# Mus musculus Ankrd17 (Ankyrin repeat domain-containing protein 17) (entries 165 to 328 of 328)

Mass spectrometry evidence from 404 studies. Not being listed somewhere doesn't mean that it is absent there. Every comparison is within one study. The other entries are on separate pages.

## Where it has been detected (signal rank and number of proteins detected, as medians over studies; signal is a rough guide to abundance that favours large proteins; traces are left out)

- striatum; no. 3300 of 6500 (5 studies, 1900 to 4500)
- colon (Mus musculus with Citrobacter rodentium); no. 2800 of 4700 (1 study)
- bone marrow inflammatory monocytes; no. 3300 of 6700 (1 study)
- MIN6 cells; no. 3700 of 8300 (1 study)
- kidney; no. 3100 of 5800 (16 studies, middle half 2500 to 3700)
- glomeruli; no. 4000 of 9700 (1 study)
- skeletal muscle; no. 2900 of 5200 (4 studies, 1200 to 4300)
- Hoxb8-derived neutrophils; no. 2600 of 3900 (1 study)
- intestine; no. 3700 of 7800 (2 studies, 3500 to 3800)
- primary neurons; no. 4000 of 9200 (1 study)
- diaphragm; no. 3300 of 6100 (1 study)
- soleus muscle; no. 3000 of 4900 (2 studies, 2900 to 3100)
- sublingual gland; no. 2600 of 3900 (1 study)
- right ventricle; no. 3000 of 4900 (2 studies, 2600 to 3300)
- intestinal epithelial cells; no. 3700 of 7300 (1 study)
- left atrium; no. 3100 of 5300 (2 studies, 2800 to 3400)
- AML cells; no. 3200 of 5600 (1 study)
- microglia; no. 3400 of 6100 (6 studies, 1700 to 5100)
- naive CD8+ T cells; no. 2800 of 4300 (1 study)
- left ventricle; no. 3000 of 4800 (2 studies, 2700 to 3300)
- small intestine; no. 3400 of 6000 (2 studies, 2200 to 4600)
- right atrium; no. 3300 of 5500 (2 studies, 2900 to 3700)
- dentate gyrus; no. 3100 of 4700 (1 study)
- forebrain; no. 4000 of 7600 (1 study)
- embryonic cerebral cortex; no. 3600 of 6200 (2 studies, 3200 to 4000)
- hippocampus; no. 3600 of 6200 (12 studies, middle half 2300 to 4200)
- hematopoietic progenitor cells; no. 3900 of 6600 (1 study)
- proximal colon; no. 3700 of 5900 (1 study)
- pancreatic epithelial cells; no. 3500 of 5400 (1 study)
- liver sinusoidal endothelial cells; no. 3900 of 6500 (1 study)
- ileum; no. 3800 of 6100 (1 study)
- preosteoclasts; no. 3600 of 5600 (1 study)
- C2C12 myotubes; no. 3600 of 5400 (2 studies, 2400 to 4800)
- frontal cortex; no. 3600 of 5400 (2 studies, 3000 to 4300)
- cerebellum; no. 4100 of 6700 (4 studies, 3600 to 4500)
- distal colon; no. 3900 of 6000 (1 study)
- subcutaneous white adipose tissue; no. 3900 of 6100 (3 studies, 3000 to 4700)
- epididymal white adipose tissue; no. 4000 of 6100 (2 studies, 3100 to 4900)
- gonadal white adipocytes; no. 4600 of 7600 (1 study)
- cortex; no. 4500 of 6700 (1 study)
- kidney glomerulus; no. 5200 of 8800 (1 study)
- kidney tubules; no. 4600 of 6600 (1 study)
- peritoneal macrophages; no. 4700 of 6800 (1 study)
- thoracic aorta; no. 5200 of 7900 (1 study)

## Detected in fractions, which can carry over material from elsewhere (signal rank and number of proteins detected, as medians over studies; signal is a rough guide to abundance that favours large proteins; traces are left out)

- testis, 80S ribosomes; no. 200 of 1300 (1 study)
- stem cells, chromatin; no. 690 of 4600 (1 study)
- gonadal white adipocytes, culture medium; no. 1000 of 6900 (1 study)
- iKras PDAC cells, RNA-bound proteins (OOPS interface); no. 630 of 2600 (1 study)
- cerebral cortex, cytosol; no. 1600 of 8200 (1 study)
- heart left ventricle, soluble fraction; no. 1100 of 3800 (1 study)
- hippocampus, cytosol; no. 1800 of 7800 (1 study)
- small intestinal epithelial cells, cytosol; no. 1400 of 4900 (1 study)
- bone marrow, cytoplasm; no. 2000 of 7300 (1 study)

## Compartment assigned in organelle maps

- nucleus; liver
- 40s ribosomal subunit; E14TG2a cells
- 40S ribosome; E14TG2a cells

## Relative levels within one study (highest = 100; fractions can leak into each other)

- late 1-cell embryo 100, MII oocytes 67, late 2-cell embryo 42
- late 1-cell embryo 100, MII oocytes 58, blastocyst 54, late 2-cell embryo 23, down to 8-cell embryo 15
- dorsal root ganglion 100, paw skin 63, dorsal spinal cord 41, sciatic nerve 14
- fractions of neural stem cells: cytosol 100, whole 99, nucleus 32
- fractions of 4T1 cells: 2800 g pellet 100, large extracellular vesicles 82, blebbisomes 69, small extracellular vesicles 56, down to motile vesicles 31

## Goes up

- LPS + IL-4 stimulation vs naive — primary B cells from mouse lymph nodes, activated in culture — 8.5x (n=3)
- activated vs naive — primary B cells from mouse lymph nodes — 7.4x (n=3)
- LPS and IL-4 (24 h) vs naive — CD19+ B cells sorted from lymph nodes of adult C57BL/6 mice — 5x (n=3)
- anti-CD40 (40 h) vs naive — B cells purified from lymph nodes of adult C57BL/6 mice — 2.2x (n=3)
- anti-CD40 + IL-4 (40 h) vs naive — B cells purified from lymph nodes of adult C57BL/6 mice — 4x (n=3)
- anti-IgM (40 h) vs naive — B cells purified from lymph nodes of adult C57BL/6 mice — 3.6x (n=3)
- anti-IgM + anti-CD40 (40 h) vs naive — B cells purified from lymph nodes of adult C57BL/6 mice — 4.2x (n=3); this study has 2 more such comparisons
- FOXO inhibitor vs none, both under mTOR inhibitor for 5 days — single pre-implantation mouse embryos — 1.5x (n=4)
- CD3/CD28 stimulation for 48 h vs not stimulated, Foxk1 knockout — CD8+ T cells from wild-type mice — 2.4x (n=4)
- untreated culture for 12 h vs 0 h — cultured early preimplantation embryos of mice — 2.1x (n=2)
- 48 h vs 0 h — mouse embryonic stem cell-derived gastruloids — 1.6x (n=3)
- 72 h vs 0 h — mouse embryonic stem cell-derived gastruloids — 1.5x (n=3)
- LPS (24 h) vs untreated — immortalized mouse macrophages (wild type) — 1.6x (n=3)
- LPS (24 h) vs untreated, in MARCKS knockout cells — immortalized mouse macrophages with CRISPR MARCKS knockout — 1.7x (n=3)
- wild-type Citrobacter rodentium infection vs uninfected — intestinal epithelial cells isolated from the colon of mice — 1.3x (n=2)
- late 1-cell embryo vs MII oocyte — mouse oocytes and preimplantation embryos — 1.7x (n=3)
- LPS (100 ng/ml, 24 h) vs untrained — macrophages differentiated in culture from mouse Hoxb8 progenitors with M-CSF — 1.9x (n=4)
- poly(I:C) (10 µg/ml, 24 h) vs untrained — macrophages differentiated in culture from mouse Hoxb8 progenitors with M-CSF — 2x (n=4)
- 24 h activation with anti-CD3/CD28 vs resting, young mice — naive CD4+ T cells purified from spleens of mice — 2.6x (n=3)
- valinomycin vs vehicle — mouse NIH-3T3 fibroblasts — 1.6x (n=3)
- Ypel5 conditional knockout vs wild type — sorted blood reticulocytes of mice — 1.5x (n=3)
- Ube2h conditional knockout (Vav1-Cre) vs wild type — sorted blood reticulocytes of mice — 1.8x (n=3)
- Maea conditional knockout (Vav1-Cre) vs wild type — sorted blood reticulocytes of mice — 1.6x (n=2)

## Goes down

- rapamycin vs no rapamycin, both with anti-IgM + anti-CD40 + IL-4 — primary B cells from mouse lymph nodes, activated in culture — 1.8x (n=3)
- MYCi361 vs untreated, both activated — primary B cells from mouse lymph nodes — 1.9x (n=3)
- quizartinib (24 h) vs untreated — mouse Ba/F3 cells expressing FLT3-ITD with the insertion in the juxtamembrane domain — 2x (n=4)
- quizartinib (24 h) vs untreated — mouse Ba/F3 cells expressing FLT3-ITD with the insertion in the tyrosine kinase domain — 1.7x (n=4)
- 4 weeks vs 1 week of age — brain of C57BL/6J mice — 1.6x (n=9)
- cycloheximide (9 h) vs untreated (9 h) — cultured early preimplantation embryos of mice — 2.5x (n=2)
- cycloheximide (12 h) vs untreated (12 h) — cultured early preimplantation embryos of mice — 3.6x (n=2)
- day 4 neutrophils vs day 0 progenitors, control cells — neutrophils differentiated from mouse Hoxb8 cells for 4 days vs mouse Hoxb8 cell-derived progenitors, before differentiation — 3x (n=3)
- differentiated enterocyte-like state (Wnt inhibition with IWP-2) vs crypt-like state (Wnt stimulation with CHIR99021) — mini-gut organoids grown from mouse Lgr5+ intestinal stem cells in Matrigel — 1.6x (n=3)
- differentiated (Wnt inhibition, IWP-2) vs crypt-like (Wnt stimulation, CHIR99021) — mini-gut organoids grown in Matrigel from mouse Lgr5+ intestinal stem cells — 1.6x (n=3)
- late 2-cell embryos vs late 1-cell embryos — late 2-cell embryos of B6D2F1 mice vs late 1-cell embryos of B6D2F1 mice — 2.4x (n=2)
- late 2-cell embryo vs late 1-cell embryo — mouse oocytes and preimplantation embryos — 4.3x (n=3)
- valinomycin with oleic acid vs valinomycin alone — mouse NIH-3T3 fibroblasts — 1.9x (n=3)
- postnatal day 10 vs day 5 — oocytes isolated from mouse ovaries — 1.5x (n=6)
- 24 h 2D culture of primary hepatocytes vs whole liver — primary hepatocytes isolated from liver of adult male C57BL/6NTac mice and 2D-cultured vs liver of adult male C57BL/6NTac mice — 2.2x (n=8)

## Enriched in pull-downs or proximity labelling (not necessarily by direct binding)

- anti-GR pull-down vs IgG pull-down, in wild-type cells — anti-GR ChIP pull-downs from mouse embryonic fibroblasts — quantified only in wild-type GR (n=3)
- FLAG-Eif4a2 isoform 1 pull-down vs empty FLAG vector — anti-FLAG pull-downs from Eif4a2-knockout mouse embryonic stem cells — 2.4x (n=3)
- BirA*-FAK proximity labelling vs BirA* control — streptavidin pull-downs of biotinylated proteins from mouse im-PSC-C2 pancreatic fibroblasts — 2.1x (n=3)
- BirA*-TRIP6 proximity labelling vs BirA* alone — streptavidin pull-downs of biotinylated proteins from mouse im-PSC-C2 pancreatic fibroblasts — 2.3x (n=3)
- Anxa1-Cre APEX2 pull-down vs Cre-negative control, Lrrk2 G2019S vehicle — streptavidin pull-downs of APEX2-biotinylated proteins from the substantia nigra pars compacta of adult mice with Anxa1-Cre-targeted dopamine neurons — 630x (n=3)

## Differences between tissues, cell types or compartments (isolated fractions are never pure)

- MoVes vs large EVs — extracellular vesicles from mouse 4T1 breast cancer cells — 3.1x lower (n=3)
- GFP-positive interneurons vs GFP-negative cells, both sham — Mus musculus — 1.9x higher (n=6)
- dorsal spinal cord vs dorsal root ganglia — Mus musculus — 2.3x lower (n=6)
- kidney vs liver, ZT4 — Mus musculus nuclear extract — 1.7x lower (n=3)
- nucleus vs whole cell input — mouse neural stem cells — 2.7x lower (n=4)
- nucleus vs cytosol — mouse neural stem cells — 3.1x lower (n=4)
- TIS vs parental cell lysate — Mus musculus T-cell blasts — 2.5x lower (n=3)
- thymus vs spleen — Mus musculus — 2.1x higher (n=3)

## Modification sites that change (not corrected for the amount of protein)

- S15 phosphorylation (Q99NH0): dexamethasone vs untreated, both insulin-stimulated — mouse 3T3-L1 adipocytes differentiated in culture — 2x lower (n=4)
- S152 phosphorylation (Q99NH0): human ULK1 re-expression vs vector control, both starved in HBSS — ULK1/ULK2 double knockout mouse embryonic fibroblasts — 15x higher (n=5)
- S1617 phosphorylation (Q99NH0): 4OHT induction of cRAF-ErT2 (2 h) vs non-induced, both with DMSO — Erk1-knockout, Erk2-null mouse embryonic stem cells expressing analogue-sensitive Erk2 Q103A and inducible cRAF-ErT2 — 6.5x higher (n=3)
- S1617 phosphorylation (Q99NH0): 1-NM-PP1 vs DMSO pretreatment, both with 4OHT induction — Erk1-knockout, Erk2-null mouse embryonic stem cells expressing analogue-sensitive Erk2 Q103A and inducible cRAF-ErT2 — 9.8x lower (n=3)
- S1631 phosphorylation (Q99NH0): dexamethasone vs untreated, both unstimulated — mouse 3T3-L1 adipocytes differentiated in culture — 1.7x lower (n=4)
- S1692 phosphorylation (Q99NH0): quizartinib (24 h) vs untreated — mouse Ba/F3 cells expressing FLT3-ITD with the insertion in the juxtamembrane domain — 3.4x lower (n=4)
- S1692 phosphorylation (Q99NH0): quizartinib (24 h) vs untreated — mouse Ba/F3 cells expressing FLT3-ITD with the insertion in the tyrosine kinase domain — 3.3x lower (n=4)
- S1692 phosphorylation (Q99NH0): day 3 vs day 1 after plating, Erk1 R84H — mouse NIH3T3 cell clones stably expressing human Erk1 — 2.5x lower (n=3)
- S1695 phosphorylation (Q99NH0): 450 mOsm/l medium vs 350 mOsm/l control, both at 37 °C — quiescent primary lung fibroblasts from mice, grown to confluence in culture — 1.4x lower (n=2)
- S1695 phosphorylation (Q99NH0): 32 °C vs 37 °C, both in 350 mOsm/l medium — quiescent primary lung fibroblasts from mice, grown to confluence in culture — 1.4x higher (n=2)
- S1695 phosphorylation (Q99NH0): day 3 vs day 1 after plating, Erk1 R84H — mouse NIH3T3 cell clones stably expressing human Erk1 — 2.1x higher (n=3)
- S1696 phosphorylation (Q99NH0): quizartinib (24 h) vs untreated — mouse Ba/F3 cells expressing FLT3-ITD with the insertion in the juxtamembrane domain — 3.1x lower (n=4)
- S1696 phosphorylation (Q99NH0): day 3 vs day 1 after plating, Erk1 R84H — mouse NIH3T3 cell clones stably expressing human Erk1 — 4.2x lower (n=3)
- S1705 phosphorylation (Q99NH0): insulin stimulation vs no insulin, both untreated — 3T3-L1 adipocytes differentiated in culture from fibroblasts — 1.5x higher (n=4)
- S1705 phosphorylation (Q99NH0): dexamethasone vs untreated, both insulin-stimulated — mouse 3T3-L1 adipocytes differentiated in culture — 1.6x lower (n=4)
- S1705 phosphorylation (Q99NH0): dexamethasone vs untreated, both unstimulated — mouse 3T3-L1 adipocytes differentiated in culture — 1.9x lower (n=4)
- S1705 phosphorylation (Q99NH0): high KCl (56 mM, 5 min) vs low KCl (5.6 mM, 5 min) — cultured hippocampal neurons from mouse embryos (DIV21) — 2.8x lower (n=4)
- S1705 phosphorylation (Q99NH0): pilocarpine-induced status epilepticus vs mock treatment, both 4 h after, diazepam given to both — hippocampus of adult male C57BL/6N mice — 1.4x lower (n=4)
- S1705 phosphorylation (Q99NH0): day 3 vs day 1 after plating, wild-type Erk1 — mouse NIH3T3 cell clones stably expressing human Erk1 — 2.2x lower (n=3)
- S1705 phosphorylation (Q99NH0): day 3 vs day 1 after plating, Erk1 R84H — mouse NIH3T3 cell clones stably expressing human Erk1 — 3.7x lower (n=3)
- S1936 phosphorylation (Q99NH0): EPO vs untreated, wild-type JAK2 — mouse Ba/F3 pro-B cells expressing JAK2 — 3.7x higher (n=4)
- S1936 phosphorylation (Q99NH0): ruxolitinib and EPO vs EPO alone, wild-type JAK2 — mouse Ba/F3 pro-B cells expressing JAK2 — 2.2x lower (n=4)
- S2037 phosphorylation (Q99NH0): day 3 vs day 1 after plating, wild-type Erk1 — mouse NIH3T3 cell clones stably expressing human Erk1 — 1.9x lower (n=3)
- S2038 phosphorylation (Q99NH0): insulin (100 nM, 10 min) vs no insulin, in dexamethasone-treated cells — mouse 3T3-L1 adipocytes differentiated in culture — 8.3x lower (n=4)
- S2038 phosphorylation (Q99NH0): insulin (100 nM, 10 min) vs no insulin, in MPQ-treated cells — mouse 3T3-L1 adipocytes differentiated in culture — 9.1x lower (n=4)
- S2040 phosphorylation (Q99NH0): insulin (100 nM, 10 min) vs no insulin, in MPQ-treated cells — mouse 3T3-L1 adipocytes differentiated in culture — 5x lower (n=4)
- S2040 phosphorylation (Q99NH0): insulin (100 nM, 10 min) vs no insulin, in antimycin A-treated cells — mouse 3T3-L1 adipocytes differentiated in culture — 4.7x lower (n=4)
- S2041 phosphorylation (Q99NH0): insulin (100 nM, 10 min) vs no insulin, in control cells — mouse 3T3-L1 adipocytes differentiated in culture — 1.5x higher (n=6)
- S2041 phosphorylation (Q99NH0): insulin (100 nM, 10 min) vs no insulin, in MPQ-treated cells — mouse 3T3-L1 adipocytes differentiated in culture — 1.6x higher (n=4)
- S2041 phosphorylation (Q99NH0): dexamethasone vs untreated, both unstimulated — mouse 3T3-L1 adipocytes differentiated in culture — 1.6x higher (n=4)
- S2043 phosphorylation (Q99NH0): insulin (100 nM, 10 min) vs no insulin, in control cells — mouse 3T3-L1 adipocytes differentiated in culture — 2x higher (n=6)
- S2043 phosphorylation (Q99NH0): insulin (100 nM, 10 min) vs no insulin, in TNF-treated cells — mouse 3T3-L1 adipocytes differentiated in culture — 1.8x higher (n=4)
- S2043 phosphorylation (Q99NH0): insulin (100 nM, 10 min) vs no insulin, in MPQ-treated cells — mouse 3T3-L1 adipocytes differentiated in culture — 2x higher (n=4)
- S2043 phosphorylation (Q99NH0): dexamethasone vs untreated, both unstimulated — mouse 3T3-L1 adipocytes differentiated in culture — 2.1x higher (n=4)
- S2043 phosphorylation (Q99NH0): quizartinib (24 h) vs untreated — mouse Ba/F3 cells expressing FLT3-ITD with the insertion in the juxtamembrane domain — 2.1x lower (n=4)
- S2055 phosphorylation (Q99NH0): quizartinib (24 h) vs untreated — mouse Ba/F3 cells expressing FLT3-ITD with the insertion in the juxtamembrane domain — 3.1x lower (n=4)
- S2055 phosphorylation (Q99NH0): 72 h of epiblast-like cell induction vs untreated — mouse embryonic stem cells (E14TG2a) differentiated towards epiblast-like cells — 2.1x higher (n=4)
- S2055 phosphorylation (Q99NH0): 450 mOsm/l medium vs 350 mOsm/l control, both at 37 °C — quiescent primary lung fibroblasts from mice, grown to confluence in culture — 1.3x lower (n=2)
- S2055 phosphorylation (Q99NH0): day 3 vs day 1 after plating, wild-type Erk1 — mouse NIH3T3 cell clones stably expressing human Erk1 — 1.8x higher (n=3)
- S2061 phosphorylation (Q99NH0): JAK2 V617F vs wild-type JAK2, both untreated — mouse Ba/F3 pro-B cells expressing JAK2 — quantified only in WT untreated (n=4)
- S2061 phosphorylation (Q99NH0): EPO vs untreated, wild-type JAK2 — mouse Ba/F3 pro-B cells expressing JAK2 — quantified only in WT untreated (n=4)
- S2063 phosphorylation (Q99NH0): TNF vs untreated, both insulin-stimulated — mouse 3T3-L1 adipocytes differentiated in culture — 1.8x higher (n=4)
- S2063 phosphorylation (Q99NH0): TNF vs untreated, both unstimulated — mouse 3T3-L1 adipocytes differentiated in culture — 2x higher (n=4)
- S2063 phosphorylation (Q99NH0): quizartinib (24 h) vs untreated — mouse Ba/F3 cells expressing FLT3-ITD with the insertion in the juxtamembrane domain — 3.4x lower (n=4)
- S2063 phosphorylation (Q99NH0): 450 mOsm/l medium vs 350 mOsm/l control, both at 37 °C — quiescent primary lung fibroblasts from mice, grown to confluence in culture — 1.5x lower (n=2)
- S222 phosphorylation (Q99NH0): 4OHT induction of cRAF-ErT2 (2 h) vs non-induced, both with DMSO — Erk1-knockout, Erk2-null mouse embryonic stem cells expressing analogue-sensitive Erk2 Q103A and inducible cRAF-ErT2 — 5.7x higher (n=3)
- S222 phosphorylation (Q99NH0): 1-NM-PP1 vs DMSO pretreatment, both with 4OHT induction — Erk1-knockout, Erk2-null mouse embryonic stem cells expressing analogue-sensitive Erk2 Q103A and inducible cRAF-ErT2 — 3.8x lower (n=3)
- S2401 phosphorylation (Q99NH0): day 3 vs day 1 after plating, Erk1 R84H — mouse NIH3T3 cell clones stably expressing human Erk1 — 6.7x lower (n=3)
- S2401 phosphorylation (Q99NH0): BVD-523 vs no inhibitor, wild-type Erk1, day 3 — mouse NIH3T3 cell clones stably expressing human Erk1 — 4.2x lower (n=3)
- S2401 phosphorylation (Q99NH0): BVD-523 vs no inhibitor, Erk1 R84S, day 3 — mouse NIH3T3 cell clones stably expressing human Erk1 — 4.4x lower (n=3)
- T5 phosphorylation (Q99NH0): antimycin A vs untreated, both insulin-stimulated — mouse 3T3-L1 adipocytes differentiated in culture — 1.9x higher (n=4)
- Y884 phosphotyrosine (Q99NH0): Fgfr2 lacking exon 18 vs full-length Fgfr2 — mouse NMuMG mammary epithelial cells stably expressing the indicated construct — 1.6x higher (n=3)